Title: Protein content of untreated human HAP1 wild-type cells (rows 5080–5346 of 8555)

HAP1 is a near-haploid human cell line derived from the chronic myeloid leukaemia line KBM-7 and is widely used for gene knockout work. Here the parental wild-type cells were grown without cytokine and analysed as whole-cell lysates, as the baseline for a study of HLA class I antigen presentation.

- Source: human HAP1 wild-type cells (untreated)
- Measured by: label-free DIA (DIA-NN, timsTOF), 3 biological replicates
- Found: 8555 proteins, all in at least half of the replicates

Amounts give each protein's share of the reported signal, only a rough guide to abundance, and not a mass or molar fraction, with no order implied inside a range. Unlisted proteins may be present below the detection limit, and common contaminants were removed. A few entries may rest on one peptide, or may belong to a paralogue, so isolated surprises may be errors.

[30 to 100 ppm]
- ACAD8 (Isobutyryl-CoA dehydrogenase, mitochondrial)
- AGAP3 (Arf-GAP with GTPase, ANK repeat and PH domain-containing protein 3)
- AKAP10 (A-kinase anchor protein 10, mitochondrial)
- ANKRD28 (Serine/threonine-protein phosphatase 6 regulatory ankyrin repeat subunit A)
- ASAP3 (Arf-GAP with SH3 domain, ANK repeat and PH domain-containing protein 3)
- ASMTL (Probable bifunctional dTTP/UTP pyrophosphatase/methyltransferase protein)
- BICD1 (Protein bicaudal D homolog 1)
- BRIP1 (Fanconi anemia group J protein)
- BTRC (F-box/WD repeat-containing protein 1A)
- CC2D1B (Coiled-coil and C2 domain-containing protein 1B)
- CFAP58 (Cilia- and flagella-associated protein 58)
- COMMD10 (COMM domain-containing protein 10)
- CTCF (Transcriptional repressor CTCF)
- DCAF6 (DDB1- and CUL4-associated factor 6)
- DNAJC16 (DnaJ homolog subfamily C member 16)
- DNMBP (Dynamin-binding protein)
- EFHD1 (EF-hand domain-containing protein D1)
- ELOA3DP (Elongin-A3 member D)
- ENTR1 (Endosome-associated-trafficking regulator 1)
- EPHB4 (Ephrin type-B receptor 4)
- ERMP1 (Endoplasmic reticulum metallopeptidase 1)
- EXO1 (Exonuclease 1)
- EXTL3 (Exostosin-like 3)
- FAM168B (Myelin-associated neurite-outgrowth inhibitor)
- FGF2 (Fibroblast growth factor 2)
- FTSJ1 (tRNA (cytidine(32)/guanosine(34)-2'-O)-methyltransferase)
- FUNDC2 (FUN14 domain-containing protein 2)
- GALNT1 (Polypeptide N-acetylgalactosaminyltransferase 1)
- GALT (Galactose-1-phosphate uridylyltransferase)
- GOLT1B (Vesicle transport protein GOT1B)
- HERC3 (Probable E3 ubiquitin-protein ligase HERC3)
- HSPG2 (Basement membrane-specific heparan sulfate proteoglycan core protein)
- INTS10 (Integrator complex subunit 10)
- ITPR2 (Inositol 1,4,5-trisphosphate-gated calcium channel ITPR2)
- KBTBD11 (Kelch repeat and BTB domain-containing protein 11)
- KRAS (GTPase KRas)
- LANCL2 (LanC-like protein 2)
- LENG1 (Leukocyte receptor cluster member 1)
- LENG8 (Leukocyte receptor cluster member 8)
- LIPA (Lysosomal acid lipase/cholesteryl ester hydrolase)
- LRRC42 (Leucine-rich repeat-containing protein 42)
- MAPRE3 (Microtubule-associated protein RP/EB family member 3)
- MED22 (Mediator of RNA polymerase II transcription subunit 22)
- METTL26 (Methyltransferase-like 26)
- MICALL1 (MICAL-like protein 1)
- MMADHC (Cobalamin trafficking protein CblD)
- MRC2 (C-type mannose receptor 2)
- MRPL34 (Large ribosomal subunit protein bL34m)
- MTNAP1 (Mitochondrial nucleoid-associated protein 1)
- N4BP1 (NEDD4-binding protein 1)
- NEO1 (Neogenin)
- NMNAT1 (Nicotinamide/nicotinic acid mononucleotide adenylyltransferase 1)
- NOCT (Nocturnin)
- NUDT19 (Acyl-coenzyme A diphosphatase NUDT19)
- OTUD4 (OTU domain-containing protein 4)
- PEX16 (Peroxisomal membrane protein PEX16)
- PNPLA8 (Calcium-independent phospholipase A2-gamma)
- PPFIA2 (Liprin-alpha-2)
- PRMT9 (Protein arginine N-methyltransferase 9)
- PTPN13 (Tyrosine-protein phosphatase non-receptor type 13)
- PTPRA (Receptor-type tyrosine-protein phosphatase alpha)
- PTPRS (Receptor-type tyrosine-protein phosphatase S)
- QSER1 (Glutamine and serine-rich protein 1)
- RAB24 (Ras-related protein Rab-24)
- RBM15B (Putative RNA-binding protein 15B)
- RNF34 (E3 ubiquitin-protein ligase RNF34)
- RRM2B (Ribonucleoside-diphosphate reductase subunit M2 B)
- RSRC1 (Serine/Arginine-related protein 53)
- SCAF1 (Splicing factor, arginine/serine-rich 19)
- SENP1 (Sentrin-specific protease 1)
- SERINC3 (Serine incorporator 3)
- SGTB (Small glutamine-rich tetratricopeptide repeat-containing protein beta)
- SHROOM2 (Protein Shroom2)
- SLC12A9 (Solute carrier family 12 member 9)
- STX18 (Syntaxin-18)
- STX4 (Syntaxin-4)
- SZRD1 (SUZ RNA-binding domain-containing)
- TAX1BP1 (Tax1-binding protein 1)
- TECPR1 (Tectonin beta-propeller repeat-containing protein 1)
- TES (Testin)
- TM7SF3 (Transmembrane 7 superfamily member 3)
- TM9SF1 (Transmembrane 9 superfamily member 1)
- TMEM129 (E3 ubiquitin-protein ligase TM129)
- TMEM260 (Protein O-mannosyl-transferase TMEM260)
- TMEM38B (Trimeric intracellular cation channel type B)
- TMEM65 (Transmembrane protein 65)
- TRIM56 (E3 ubiquitin-protein ligase TRIM56)
- TUBB1 (Tubulin beta-1 chain)
- TYW5 (tRNA wybutosine-synthesizing protein 5)
- USP34 (Ubiquitin carboxyl-terminal hydrolase 34)
- VANGL1 (Vang-like protein 1)
- WAC (WW domain-containing adapter protein with coiled-coil)
- WBP4 (WW domain-binding protein 4)
- WDCP (WD repeat and coiled-coil-containing protein)
- ZFAND1 (AN1-type zinc finger protein 1)
- ZNF24 (Zinc finger protein 24)
- ZNF592 (Zinc finger protein 592)
- ZNHIT2 (Zinc finger HIT domain-containing protein 2)
- ZYG11B (Protein zyg-11 homolog B)

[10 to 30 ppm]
- ABCD1 (ATP-binding cassette sub-family D member 1)
- ADAM9 (Disintegrin and metalloproteinase domain-containing protein 9)
- ADNP2 (Activity-dependent neuroprotector homeobox protein 2)
- APLP2 (Amyloid beta precursor like protein 2)
- ARHGEF17 (Rho guanine nucleotide exchange factor 17)
- ARID4B (AT-rich interactive domain-containing protein 4B)
- ARMH3 (Armadillo-like helical domain-containing protein 3)
- ATRN (Attractin)
- BICRA (BRD4-interacting chromatin-remodeling complex-associated protein)
- BMI1 (Polycomb complex protein BMI-1)
- BRCA1 (Breast cancer type 1 susceptibility protein)
- C1orf198 (Uncharacterized protein C1orf198)
- CAMSAP3 (Calmodulin-regulated spectrin-associated protein 3)
- CAPN7 (Calpain-7)
- CDC7 (Cell division cycle 7-related protein kinase)
- CHDH (Choline dehydrogenase, mitochondrial)
- CLASRP (CLK4-associating serine/arginine rich protein)
- CLGN (Calmegin)
- CMTM3 (CKLF-like MARVEL transmembrane domain-containing protein 3)
- CNNM4 (Metal transporter CNNM4)
- COQ8B (Atypical kinase COQ8B, mitochondrial)
- CPNE8 (Copine-8)
- CRACD (Capping protein-inhibiting regulator of actin dynamics)
- CTDSP1 (Carboxy-terminal domain RNA polymerase II polypeptide A small phosphatase 1)
- CTSF (Cathepsin F)
- D2HGDH (D-2-hydroxyglutarate dehydrogenase, mitochondrial)
- DAXX (Death domain-associated protein 6)
- DCAF4 (DDB1- and CUL4-associated factor 4)
- DDRGK1 (DDRGK domain-containing protein 1)
- DDX55 (ATP-dependent RNA helicase DDX55)
- DENND6A (Protein DENND6A)
- DIRAS1 (GTP-binding protein Di-Ras1)
- DTWD2 (tRNA-uridine aminocarboxypropyltransferase 2)
- DUS1L (tRNA-dihydrouridine(16/17) synthase [NAD(P)(+)]-like)
- DYNLT1 (Dynein light chain Tctex-type 1)
- EHBP1 (EH domain-binding protein 1)
- EPN2 (Epsin-2)
- ESPL1 (Separin)
- ETNK1 (Ethanolamine kinase 1)
- FAM117B (Protein FAM117B)
- FAM8A1 (Protein FAM8A1)
- FASTKD3 (FAST kinase domain-containing protein 3, mitochondrial)
- FBXL6 (F-box/LRR-repeat protein 6)
- FBXO11 (F-box only protein 11)
- FHL3 (Four and a half LIM domains protein 3)
- GALNT7 (N-acetylgalactosaminyltransferase 7)
- GOLGA1 (Golgin subfamily A member 1)
- GPRC5B (G-protein coupled receptor family C group 5 member B)
- GSTZ1 (Maleylacetoacetate isomerase)
- GTPBP8 (GTP-binding protein 8)
- HAUS3 (HAUS augmin-like complex subunit 3)
- HDAC3 (Histone deacetylase 3)
- HID1 (Protein HID1)
- IBTK (Inhibitor of Bruton tyrosine kinase)
- INO80E (INO80 complex subunit E)
- IQSEC1 (IQ motif and SEC7 domain-containing protein 1)
- KDM4B (Lysine-specific demethylase 4B)
- KIFAP3 (Kinesin-associated protein 3)
- KLHL12 (Kelch-like protein 12)
- L3MBTL2 (Lethal(3)malignant brain tumor-like protein 2)
- LAMB1 (Laminin subunit beta-1)
- LENG9 (Leukocyte receptor cluster member 9)
- LXN (Latexin)
- MACROH2A2 (Core histone macro-H2A.2)
- MAN1B1 (Endoplasmic reticulum mannosyl-oligosaccharide 1,2-alpha-mannosidase)
- MBD2 (Methyl-CpG-binding domain protein 2)
- MCEE (Methylmalonyl-CoA epimerase, mitochondrial)
- MCUB (Calcium uniporter regulatory subunit MCUb, mitochondrial)
- MDP1 (Magnesium-dependent phosphatase 1)
- MEAK7 (MTOR-associated protein MEAK7)
- MED25 (Mediator of RNA polymerase II transcription subunit 25)
- MED8 (Mediator of RNA polymerase II transcription subunit 8)
- MEIS1 (Homeobox protein Meis1)
- METTL14 (N(6)-adenosine-methyltransferase non-catalytic subunit METTL14)
- METTL17 (Ribosome assembly protein METTL17, mitochondrial)
- METTL2B (tRNA N(3)-cytidine methyltransferase METTL2B)
- MFN1 (Mitofusin-1)
- MIEF1 (Mitochondrial ribosome and complex I assembly factor AltMIEF1)
- MKNK1 (MAP kinase-interacting serine/threonine-protein kinase 1)
- MLST8 (Target of rapamycin complex subunit LST8)
- MRPL51 (Large ribosomal subunit protein mL51)
- MYO19 (Unconventional myosin-XIX)
- MYO5B (Unconventional myosin-Vb)
- MYO9A (Unconventional myosin-IXa)
- NARF (Nuclear prelamin A recognition factor)
- NAV1 (Neuron navigator 1)
- NCBP2AS2 (Protein NCBP2AS2)
- NCKIPSD (NCK-interacting protein with SH3 domain)
- NDOR1 (NADPH-dependent diflavin oxidoreductase 1)
- NDUFAF1 (Complex I intermediate-associated protein 30, mitochondrial)
- NET1 (Neuroepithelial cell-transforming gene 1 protein)
- NFKBIB (NF-kappa-B inhibitor beta)
- NFXL1 (NF-X1-type zinc finger protein NFXL1)
- NKTR (NK-tumor recognition protein)
- NOTCH2 (Neurogenic locus notch homolog protein 2)
- NR2C2 (Nuclear receptor subfamily 2 group C member 2)
- NR2F1 (COUP transcription factor 1)
- ORMDL3 (ORM1-like protein 3)
- OSTM1 (Osteopetrosis-associated transmembrane protein 1)
- PARL (Presenilin-associated rhomboid-like protein, mitochondrial)
- PARP16 (Protein mono-ADP-ribosyltransferase PARP16)
- PAXIP1 (PAX-interacting protein 1)
- PDRG1 (p53 and DNA damage-regulated protein 1)
- PEX11B (Peroxisomal membrane protein 11B)
- PIK3R2 (Phosphatidylinositol 3-kinase regulatory subunit beta)
- PIP4K2A (Phosphatidylinositol 5-phosphate 4-kinase type-2 alpha)
- PKNOX1 (Homeobox protein PKNOX1)
- PLAAT3 (Phospholipase A and acyltransferase 3)
- PNMA2 (Paraneoplastic antigen Ma2)
- POLG2 (DNA polymerase subunit gamma-2)
- POMGNT2 (Protein O-linked-mannose beta-1,4-N-acetylglucosaminyltransferase 2)
- PPFIBP1 (Liprin-beta-1)
- PRKACB (cAMP-dependent protein kinase catalytic subunit beta)
- PRKCA (Protein kinase C alpha type)
- PRKCZ (Protein kinase C zeta type)
- PRKX (cAMP-dependent protein kinase catalytic subunit PRKX)
- PRSS12 (Neurotrypsin)
- PXN (Paxillin)
- R3HDM1 (R3H domain-containing protein 1)
- RAB28 (Ras-related protein Rab-28)
- RADX (RPA-related protein RADX)
- RALB (Ras-related protein Ral-B)
- RBM33 (RNA-binding protein 33)
- RMC1 (Regulator of MON1-CCZ1 complex)
- RREB1 (Ras-responsive element-binding protein 1)
- RTN4RL2 (Reticulon-4 receptor-like 2)
- SCAPER (S phase cyclin A-associated protein in the endoplasmic reticulum)
- SCFD2 (Sec1 family domain-containing protein 2)
- SELENOK (Selenoprotein K)
- SH3GLB2 (Endophilin-B2)
- SIAE (Sialate O-acetylesterase)
- SIRT5 (NAD-dependent protein deacylase sirtuin-5, mitochondrial)
- SLC25A29 (Mitochondrial basic amino acids transporter)
- SLC39A11 (Zinc transporter ZIP11)
- SMIM12 (Small integral membrane protein 12)
- SP1 (Transcription factor Sp1)
- SPIRE1 (Protein spire homolog 1)
- SSH3 (Protein phosphatase Slingshot homolog 3)
- STK3 (Serine/threonine-protein kinase 3)
- SUOX (Sulfite oxidase, mitochondrial)
- TARS3 (Threonine--tRNA ligase 2, cytoplasmic)
- TBC1D10B (TBC1 domain family member 10B)
- TBCEL (Tubulin-specific chaperone cofactor E-like protein)
- TCEAL3 (Transcription elongation factor A protein-like 3)
- TENT4B (Terminal nucleotidyltransferase 4B)
- TFDP1 (Transcription factor Dp-1)
- TLE5 (TLE family member 5)
- TMEM184C (Transmembrane protein 184C)
- TMEM237 (Transmembrane protein 237)
- TMEM242 (Transmembrane protein 242)
- TOMM5 (Mitochondrial import receptor subunit TOM5 homolog)
- TRAPPC13 (Trafficking protein particle complex subunit 13)
- TRAPPC5 (Trafficking protein particle complex subunit 5)
- TRDMT1 (tRNA (cytosine(38)-C(5))-methyltransferase)
- TRMT11 (tRNA (guanine(10)-N(2))-methyltransferase TRMT11)
- TSC22D2 (TSC22 domain family protein 2)
- TTL (Tubulin--tyrosine ligase)
- TUBGCP4 (Gamma-tubulin complex component 4)
- UBAC1 (Ubiquitin-associated domain-containing protein 1)
- UQCC3 (Ubiquinol-cytochrome-c reductase complex assembly factor 3)
- VAMP2 (Vesicle-associated membrane protein 2)
- VPS13A (Intermembrane lipid transfer protein VPS13A)
- WFIKKN2 (WAP, Kazal, immunoglobulin, Kunitz and NTR domain-containing protein 2)
- ZBTB8OS (Protein archease)
- ZC3H8 (Zinc finger CCCH domain-containing protein 8)
- ZMAT2 (Zinc finger matrin-type protein 2)
- ZNF536 (Zinc finger protein 536)
- ZNF768 (Zinc finger protein 768)